**Arabidopsis thaliana ICDH – Peroxisomal isocitrate dehydrogenase [NADP] [Q9SLK0]**

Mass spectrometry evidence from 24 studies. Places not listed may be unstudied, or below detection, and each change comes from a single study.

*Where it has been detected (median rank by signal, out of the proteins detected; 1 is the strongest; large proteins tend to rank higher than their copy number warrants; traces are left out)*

  seedling (Arabidopsis thaliana with Actinacidiphila cocklensis): no. 370 of 2400 (1 study)
  seedling (Arabidopsis thaliana with Actinacidiphila bryophytorum): no. 390 of 2400 (1 study)
  seedling: no. 1900 of 4900 (6 studies, 280 to 3300)
  leaf epidermis: no. 1700 of 3700 (1 study)
  cell suspension culture: no. 2000 of 4800 (1 study)
  root: no. 2400 of 6600 (5 studies, 430 to 5500)
  leaf epidermis (Arabidopsis thaliana with Fusarium graminearum): no. 1900 of 3600 (1 study)
  seed: no. 3000 of 7800 (1 study)
  leaf: no. 2300 of 4300 (1 study)
  cultured cells: no. 2800 of 5100 (2 studies, 1400 to 4200)
  whole plant: no. 3000 of 4800 (4 studies, 2500 to 6800)

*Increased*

  imbibed (48 h) vs after-ripened seeds, monosomal fraction — seeds of Arabidopsis thaliana accession Cvi-0 — 1.9x (n=3)
  nitrogen starvation vs control with nitrogen — Arabidopsis thaliana Col-0 plants — 1.9x (n=4)
  nitrogen starvation vs control with nitrogen, in atg7 knockout — Arabidopsis thaliana plants — 1.6x (n=4)
  carbon starvation vs control with carbon, in atg8 nine-gene mutant — Arabidopsis thaliana plants — 1.6x (n=4)
  nitrogen starvation vs control with nitrogen, in atg8 nine-gene mutant — Arabidopsis thaliana plants — 1.9x (n=4)

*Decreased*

  phosphate vs phosphate-starved — Arabidopsis thaliana suspension cell cultures — 1.5x (n=4)
  10 mM KNO3 vs 1 mM KNO3, in nlp7 mutant — roots of 11-day-old Arabidopsis thaliana seedlings — 1.9x (n=4)
  72 h white light vs 0 h (etiolated) — whole seedlings of Arabidopsis thaliana Col-0 grown 3 days in the dark — 2.4x (n=3)
  96 h white light vs 0 h (etiolated) — whole seedlings of Arabidopsis thaliana Col-0 grown 3 days in the dark — 3x (n=3)

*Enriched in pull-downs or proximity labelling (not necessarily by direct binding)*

  mRACE pull-down of MTF-labelled mitochondria vs wild-type negative control, root cultures — mRACE affinity purifications from Arabidopsis thaliana root cultures — 5.4x (n=3)
  GFP-FREE1 pull-down vs GFP alone — anti-GFP pull-downs from Arabidopsis thaliana seedlings — quantified only in GFP-FREE1 (n=3)